== Danio rerio eif3a (Eukaryotic translation initiation factor 3 subunit A) ==

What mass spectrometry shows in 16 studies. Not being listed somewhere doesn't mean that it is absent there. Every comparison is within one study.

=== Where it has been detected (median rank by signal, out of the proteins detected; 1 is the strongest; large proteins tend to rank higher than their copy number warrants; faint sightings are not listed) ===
• embryo: no. 280 of 5700 (2 studies, 110 to 440)
• PAC2 cells: no. 360 of 6400 (1 study)
• retina: no. 170 of 1300 (1 study)
• larva: no. 290 of 3700 (2 studies, 180 to 410)
• sperm: no. 380 of 4700 (1 study)
• liver: no. 500 of 5200 (1 study)
• atrium: no. 630 of 5300 (1 study)
• gastrointestinal tract: no. 370 of 1700 (1 study)
• ventricle: no. 670 of 5000 (1 study)
• larval trunk: no. 760 of 5700 (1 study)
• brain: no. 290 of 800 (1 study)
• testis: no. 440 of 1100 (1 study)
• eye: no. 920 of 2700 (1 study)
• endothelial cells: no. 990 of 2000 (1 study)

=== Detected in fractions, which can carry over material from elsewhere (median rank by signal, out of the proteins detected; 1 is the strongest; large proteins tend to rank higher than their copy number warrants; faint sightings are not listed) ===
• lens, cortex: no. 400 of 1600 (1 study)